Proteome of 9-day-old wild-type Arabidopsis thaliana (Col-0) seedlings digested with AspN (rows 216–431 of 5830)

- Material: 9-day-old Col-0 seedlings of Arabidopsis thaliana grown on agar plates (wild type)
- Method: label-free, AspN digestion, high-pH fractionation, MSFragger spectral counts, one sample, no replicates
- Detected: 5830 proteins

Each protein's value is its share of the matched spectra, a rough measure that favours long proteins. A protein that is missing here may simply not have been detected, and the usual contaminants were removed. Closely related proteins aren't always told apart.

- ACA8, Calcium-transporting ATPase 8, plasma membrane-type — 720 ppm
- RPS7B, Small ribosomal subunit protein eS7y — 720 ppm
- MIC60, MICOS complex subunit MIC60, mitochondrial — 710 ppm
- AKR2B, Ankyrin repeat domain-containing protein 2B — 710 ppm
- PKP2, Plastidial pyruvate kinase 2 — 700 ppm
- RPS4A, Small ribosomal subunit protein eS4z — 700 ppm
- RD29A, Low-temperature-induced 78 kDa protein — 700 ppm
- At1g29350, RNA polymerase II degradation factor-like protein (DUF1296) — 700 ppm
- At4g13780, Methionine--tRNA ligase, cytoplasmic — 700 ppm
- UGP2, UTP--glucose-1-phosphate uridylyltransferase 2 — 700 ppm
- TIF3I1, Eukaryotic translation initiation factor 3 subunit I — 700 ppm
- TIC62, Protein TIC 62, chloroplastic — 700 ppm
- HSP70-14, Heat shock 70 kDa protein 14 — 690 ppm
- TIC100, Protein TIC 100 — 690 ppm
- RPT2A, 26S proteasome regulatory subunit 4 homolog A — 690 ppm
- SAM2, S-adenosylmethionine synthase 2 — 690 ppm
- CPN60, Chaperonin CPN60, mitochondrial — 690 ppm
- AMC4, Metacaspase-4 — 690 ppm
- GEP, Probable glutamyl endopeptidase, chloroplastic — 690 ppm
- ALATS, Alanine--tRNA ligase — 680 ppm
- HCF136, Photosystem II stability/assembly factor HCF136, chloroplastic — 680 ppm
- CBR2, NADH-cytochrome b5 reductase-like protein — 680 ppm
- PATL3, Patellin-3 — 680 ppm
- FAB2, Stearoyl-[acyl-carrier-protein] 9-desaturase 7, chloroplastic — 680 ppm
- PRXIIB, Peroxiredoxin-2B — 680 ppm
- At1g76810, Translation initiation factor IF-2 like protein — 680 ppm
- RPS1, Small ribosomal subunit protein bS1c — 680 ppm
- GSTF10, Glutathione S-transferase F10 — 670 ppm
- RPS3B, Small ribosomal subunit protein uS3y — 670 ppm
- SYD, Chromatin structure-remodeling complex protein SYD — 670 ppm
- G6PD2, Glucose-6-phosphate 1-dehydrogenase 2, chloroplastic — 670 ppm
- UBP13, Ubiquitin C-terminal hydrolase 13 — 670 ppm
- HOP1, Hsp70-Hsp90 organizing protein 1 — 670 ppm
- AtEH2, Arabidopsis thaliana EH domain containing protein 2 — 660 ppm
- RH3, DEAD-box ATP-dependent RNA helicase 3, chloroplastic — 660 ppm
- SWO1, Protein SWOLLEN 1 — 660 ppm
- RPL24, Large ribosomal subunit protein uL24c — 660 ppm
- At2g07698, ATP synthase subunit alpha, mitochondrial — 660 ppm
- NTR1, Thioredoxin reductase 1, mitochondrial — 660 ppm
- FOLD4, Bifunctional protein FolD 4, chloroplastic — 660 ppm
- SUFE1, SufE-like protein 1, chloroplastic/mitochondrial — 660 ppm
- At5g53140, Probable protein phosphatase 2C 76 — 660 ppm
- COR47, Dehydrin COR47 — 650 ppm
- At1g54780, UPF0603 protein At1g54780, chloroplastic — 650 ppm
- RAF1.1, Rubisco accumulation factor 1.1, chloroplastic — 650 ppm
- EXA1, Protein ESSENTIAL FOR POTEXVIRUS ACCUMULATION 1 — 650 ppm
- BTF3, Basic transcription factor 3 — 650 ppm
- ACO3, Aconitate hydratase 3, mitochondrial — 650 ppm
- PDX13, Pyridoxal 5'-phosphate synthase subunit PDX1.3 — 650 ppm
- PBA1, Proteasome subunit beta type-6 — 640 ppm
- VHA-C, V-type proton ATPase subunit C — 640 ppm
- GRF10, 14-3-3-like protein GF14 epsilon — 640 ppm
- SBT1.7, Subtilisin-like protease SBT1.7 — 640 ppm
- PPC1, Phosphoenolpyruvate carboxylase 1 — 640 ppm
- RPL5, Large ribosomal subunit protein uL5c — 630 ppm
- PSBQ2, Oxygen-evolving enhancer protein 3-2, chloroplastic — 630 ppm
- ELF5A-2, Eukaryotic translation initiation factor 5A-2 — 630 ppm
- PKP1, Plastidial pyruvate kinase 1, chloroplastic — 630 ppm
- GLDP1, Glycine dehydrogenase (decarboxylating) 1, mitochondrial — 630 ppm
- LARP1A, La-related protein 1A — 630 ppm
- At5g23890, AT5G23890 protein — 630 ppm
- PGD2, 6-phosphogluconate dehydrogenase, decarboxylating 2 — 630 ppm
- AMY3, Alpha-amylase 3, chloroplastic — 630 ppm
- At5g14260, Uncharacterized protein At5g14260 — 630 ppm
- HMGB3, High mobility group B protein 3 — 630 ppm
- RPL19B, Large ribosomal subunit protein eL19z — 620 ppm
- BGLU18, Beta-D-glucopyranosyl abscisate beta-glucosidase — 620 ppm
- ALBA1 — 620 ppm
- PNSL5, Photosynthetic NDH subunit of lumenal location 5, chloroplastic — 620 ppm
- PEX14, Peroxisomal membrane protein PEX14 — 620 ppm
- IQD28, Protein IQ-DOMAIN 28 — 610 ppm
- TPP2, Tripeptidyl-peptidase 2 — 610 ppm
- QCR7-1, Cytochrome b-c1 complex subunit 7-1, mitochondrial — 610 ppm
- At3g05900, Uncharacterized protein — 610 ppm
- RPL22B, Large ribosomal subunit protein eL22z — 610 ppm
- FTSZ2-1, Cell division protein FtsZ homolog 2-1, chloroplastic — 610 ppm
- SVR3, Putative elongation factor TypA-like SVR3, chloroplastic — 600 ppm
- RPT1A, 26S proteasome regulatory subunit 7 homolog A — 600 ppm
- GRF3, 14-3-3-like protein GF14 psi — 600 ppm
- KEA1, K(+) efflux antiporter 1, chloroplastic — 600 ppm
- ASP5, Aspartate aminotransferase, chloroplastic — 600 ppm
- PGDH1, D-3-phosphoglycerate dehydrogenase 1, chloroplastic — 600 ppm
- SSU1, 3-isopropylmalate dehydratase small subunit 1 — 600 ppm
- NSP1, Thiohydroximate-O-sulfate sulfur/sulfate-lyase (nitrile-forming) NSP1 — 600 ppm
- VHA-B3, V-type proton ATPase subunit B3 — 600 ppm
- CRT2, Calreticulin-2 — 600 ppm
- SAL1, 3'(2'),5'-bisphosphate nucleotidase 1 — 600 ppm
- MTHFR1, Methylenetetrahydrofolate reductase (NADH) 1 — 600 ppm
- EMB86, Alanine--tRNA ligase, chloroplastic/mitochondrial — 590 ppm
- SECA1, Protein translocase subunit SECA1, chloroplastic — 590 ppm
- PAC1, Proteasome subunit alpha type-4-A — 590 ppm
- HSP90-6, Heat shock protein 90-6, mitochondrial — 590 ppm
- AGD9, Probable ADP-ribosylation factor GTPase-activating protein AGD9 — 590 ppm
- RBP45C, Polyadenylate-binding protein RBP45C — 590 ppm
- MP3, Probable steroid-binding protein 3 — 590 ppm
- At4g15545, Uncharacterized protein At4g15545 — 580 ppm
- APXT, L-ascorbate peroxidase T, chloroplastic — 580 ppm
- RPL4A, Large ribosomal subunit protein uL4z — 580 ppm
- BRR2A, DExH-box ATP-dependent RNA helicase DExH12 — 580 ppm
- THIC, Phosphomethylpyrimidine synthase, chloroplastic — 580 ppm
- PHOT2, Phototropin-2 — 580 ppm
- petC, Cytochrome b6-f complex iron-sulfur subunit, chloroplastic — 580 ppm
- EIF4G, Eukaryotic translation initiation factor 4G — 580 ppm
- TIC55, Protein TIC 55, chloroplastic — 570 ppm
- LTA2, Dihydrolipoyllysine-residue acetyltransferase component 4 of pyruvate dehydrogenase complex, chloroplastic — 570 ppm
- CSP41A, Chloroplast stem-loop binding protein of 41 kDa a, chloroplastic — 570 ppm
- NRP1, NAP1-related protein 1 — 570 ppm
- CLO, 110 kDa U5 small nuclear ribonucleoprotein component CLO — 570 ppm
- CYP18-4, Peptidyl-prolyl cis-trans isomerase CYP18-4 — 570 ppm
- At1g14650, Probable splicing factor 3A subunit 1 — 570 ppm
- EMB1467, NADH dehydrogenase [ubiquinone] iron-sulfur protein 1, mitochondrial — 570 ppm
- At4g23680, Bet v I/Major latex protein domain-containing protein — 570 ppm
- PME3, Pectinesterase/pectinesterase inhibitor 3 — 560 ppm
- AVP1, Pyrophosphate-energized vacuolar membrane proton pump 1 — 560 ppm
- At5g44320, Eukaryotic translation initiation factor 3 subunit D — 560 ppm
- CAS, Calcium sensing receptor, chloroplastic — 560 ppm
- GLYK, D-glycerate 3-kinase, chloroplastic — 560 ppm
- DEGP8, Protease Do-like 8, chloroplastic — 560 ppm
- At1g73230, Nascent polypeptide-associated complex subunit beta — 560 ppm
- CAT2, Catalase-2 — 560 ppm
- JAL33, Jacalin-related lectin 33 — 560 ppm
- P5CSB, Delta-1-pyrroline-5-carboxylate synthase B — 560 ppm
- KAT5, 3-ketoacyl-CoA thiolase 5, peroxisomal — 560 ppm
- RPL21E, Large ribosomal subunit protein eL21x/eL21w — 560 ppm
- ATPC1, ATP synthase gamma chain 1, chloroplastic — 560 ppm
- PDIL1-4, Protein disulfide isomerase-like 1-4 — 560 ppm
- At3g13930, Dihydrolipoyllysine-residue acetyltransferase component 2 of pyruvate dehydrogenase complex, mitochondrial — 560 ppm
- FKBP62, Peptidyl-prolyl cis-trans isomerase FKBP62 — 560 ppm
- RPL13B, Large ribosomal subunit protein eL13z — 560 ppm
- PDIL2-1, Protein disulfide-isomerase like 2-1 — 550 ppm
- At5g55070, Dihydrolipoyllysine-residue succinyltransferase component of 2-oxoglutarate dehydrogenase complex 1, mitochondrial — 550 ppm
- EPSIN2, Clathrin interactor EPSIN 2 — 550 ppm
- TIC40, Protein TIC 40, chloroplastic — 550 ppm
- HISN8, Histidinol dehydrogenase, chloroplastic — 550 ppm
- ACO2, Aconitate hydratase 2, mitochondrial — 550 ppm
- RRM1, RNA recognition motif-containing protein 1 — 550 ppm
- PHS1, Alpha-glucan phosphorylase 1 — 550 ppm
- RH38, DEAD-box ATP-dependent RNA helicase 38 — 550 ppm
- At1g73110, Ribulose bisphosphate carboxylase/oxygenase activase, chloroplastic — 550 ppm
- FMT, Clustered mitochondria protein — 540 ppm
- MEE59, maternal effect embryo arrest 59 — 540 ppm
- At4g10320, Isoleucine--tRNA ligase, cytoplasmic — 540 ppm
- JAL22, Jacalin-related lectin 22 — 540 ppm
- PGIC, Glucose-6-phosphate isomerase, cytosolic — 540 ppm
- At5g35970, AT5G35970 protein — 540 ppm
- PER37, Peroxidase 37 — 540 ppm
- At1g05320, Uncharacterized protein At1g05320 — 540 ppm
- UGGT, UDP-glucose:glycoprotein glucosyltransferase — 540 ppm
- CYP19-4, Peptidyl-prolyl cis-trans isomerase CYP19-4 — 530 ppm
- GPP2, (DL)-glycerol-3-phosphatase 2 — 530 ppm
- CCOAOMT1, Caffeoyl-CoA O-methyltransferase 1 — 530 ppm
- CML13, Probable calcium-binding protein CML13 — 530 ppm
- ACR11, ACT domain-containing protein ACR11 — 530 ppm
- NTF2, Nuclear transport factor 2 — 530 ppm
- At1g14810, Semialdehyde dehydrogenase family protein — 530 ppm
- PPC2, Phosphoenolpyruvate carboxylase 2 — 530 ppm
- Mge2, GrpE protein homolog 2, mitochondrial — 530 ppm
- APX3, L-ascorbate peroxidase 3 — 530 ppm
- At5g26710, Glutamate--tRNA ligase, cytoplasmic — 530 ppm
- VDE1, Violaxanthin de-epoxidase, chloroplastic — 530 ppm
- UBP6, Ubiquitin carboxyl-terminal hydrolase 6 — 530 ppm
- PAP12, Probable plastid-lipid-associated protein 12, chloroplastic — 530 ppm
- At2g35040, MGS-like domain-containing protein — 520 ppm
- GSDA, Guanosine deaminase — 520 ppm
- FTSH8, ATP-dependent zinc metalloprotease FTSH 8, chloroplastic — 520 ppm
- RRF, Ribosome-recycling factor, chloroplastic — 520 ppm
- DHAR3, Glutathione S-transferase DHAR3, chloroplastic — 520 ppm
- SBT1.4, Subtilisin-like protease SBT1.4 — 510 ppm
- SBE2.2, 1,4-alpha-glucan-branching enzyme 2-2, chloroplastic/amyloplastic — 510 ppm
- At4g39970, Haloacid dehalogenase-like hydrolase domain-containing protein At4g39970 — 510 ppm
- SAM1, S-adenosylmethionine synthase 1 — 510 ppm
- PPDK, Pyruvate, phosphate dikinase 1, chloroplastic — 510 ppm
- CAD9, Probable cinnamyl alcohol dehydrogenase 9 — 510 ppm
- ACX1, Peroxisomal acyl-coenzyme A oxidase 1 — 510 ppm
- KAS1, 3-oxoacyl-[acyl-carrier-protein] synthase I, chloroplastic — 510 ppm
- DEK4, DEK domain-containing chromatin-associated protein 4 — 510 ppm
- At1g06690, Uncharacterized oxidoreductase At1g06690, chloroplastic — 510 ppm
- LHCB1.5, PHOTOSYSTEM II LIGHT HARVESTING COMPLEX GENE 1.5, photosystem II light harvesting complex gene B1B2 — 510 ppm
- At1g78830, EP1-like glycoprotein 2 — 510 ppm
- RPL38A, Large ribosomal subunit protein eL38z/eL38y — 510 ppm
- IPP1, Isopentenyl-diphosphate Delta-isomerase I, chloroplastic — 510 ppm
- FBA8, Fructose-bisphosphate aldolase 8, cytosolic — 510 ppm
- TSN1, Ribonuclease TUDOR 1 — 500 ppm
- IPMS1, 2-isopropylmalate synthase 1, chloroplastic — 500 ppm
- RPL11A, Large ribosomal subunit protein uL5z — 500 ppm
- ASP2, Aspartate aminotransferase, cytoplasmic isozyme 1 — 500 ppm
- RNJ, Ribonuclease J — 500 ppm
- ATJ2, Chaperone protein dnaJ 2 — 500 ppm
- SHM4, Serine hydroxymethyltransferase 4 — 500 ppm
- GSTU20, Glutathione S-transferase U20 — 500 ppm
- SCS-B, CALCIUM SENSOR — 500 ppm
- GRF7, 14-3-3-like protein GF14 nu — 500 ppm
- BTR1, Protein BTR1 — 500 ppm
- MDAR5, Monodehydroascorbate reductase, chloroplastic/mitochondrial — 500 ppm
- GLL23, Inactive GDSL esterase/lipase-like protein 23 — 500 ppm
- ML3, MD-2-related lipid-recognition protein 3 — 500 ppm
- ABCG36, ABC transporter G family member 36 — 500 ppm
- NMT2, Phosphoethanolamine N-methyltransferase 2 — 500 ppm
- At4g39680, SAP domain-containing protein — 490 ppm
- ALDH11A3, NADP-dependent glyceraldehyde-3-phosphate dehydrogenase — 490 ppm
- MTHFR2, Methylenetetrahydrofolate reductase (NADH) 2 — 490 ppm
- FDH1, Formate dehydrogenase, chloroplastic/mitochondrial — 490 ppm
- E1 ALPHA, Pyruvate dehydrogenase E1 component subunit alpha-1, mitochondrial — 490 ppm
- FSD1, Superoxide dismutase [Fe] 1, chloroplastic — 490 ppm
- MAM3, Methylthioalkylmalate synthase 3, chloroplastic — 490 ppm
- At3g52990, Pyruvate kinase — 490 ppm
- EMB3147, EMBRYO DEFECTIVE 3147, malonyl CoA-ACP malonyltransferase — 480 ppm
- ISPG, 4-hydroxy-3-methylbut-2-en-1-yl diphosphate synthase (ferredoxin), chloroplastic — 480 ppm
- OTC, Ornithine transcarbamylase, chloroplastic — 480 ppm
- BFRUCT3, Acid beta-fructofuranosidase 3, vacuolar — 480 ppm
- PGK3, Phosphoglycerate kinase 3, cytosolic — 480 ppm
- PLDALPHA1, Phospholipase D alpha 1 — 480 ppm
- At3g55410, 2-oxoglutarate dehydrogenase, E1 subunit-like protein — 480 ppm
- G6PD5, Glucose-6-phosphate 1-dehydrogenase 5, cytoplasmic — 480 ppm
- UPL2, E3 ubiquitin-protein ligase UPL2 — 480 ppm
- BIG5, Brefeldin A-inhibited guanine nucleotide-exchange protein 5 — 480 ppm